Title: SPAC1B9.03c (Brix domain-containing protein C1B9.03c), Schizosaccharomyces pombe

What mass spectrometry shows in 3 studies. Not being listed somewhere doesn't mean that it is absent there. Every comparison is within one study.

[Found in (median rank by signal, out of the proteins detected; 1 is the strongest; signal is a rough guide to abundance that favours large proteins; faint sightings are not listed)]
- cultured cells: no. 1100 of 3600 (1 study)

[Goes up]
- fission yeast p41-nmt1:slp1 cells grown in EMM | thiamine (6 h, slp1 repression) vs 0 h | 1.5-fold (n=4)

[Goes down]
- Schizosaccharomyces pombe whole-cell lysates | phosphate-free medium for 4 h vs before starvation | 1.4-fold
- Schizosaccharomyces pombe whole-cell lysates | phosphate-free medium for 8 h vs before starvation | 1.9-fold
- Schizosaccharomyces pombe whole-cell lysates | phosphate-free medium for 12 h vs before starvation | 2.1-fold
- Schizosaccharomyces pombe whole-cell lysates | phosphate-free medium for 24 h vs before starvation | 2-fold